## Bacillus subtilis thrB – Homoserine kinase [P04948]

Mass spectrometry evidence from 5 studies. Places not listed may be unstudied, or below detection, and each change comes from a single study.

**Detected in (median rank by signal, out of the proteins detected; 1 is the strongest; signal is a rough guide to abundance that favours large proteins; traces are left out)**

* cultured cells — #240 of 1600 (3 studies, 240 to 1100)
* pellicle biofilm — #400 of 2500 (1 study)
* spores — #970 of 1800 (1 study)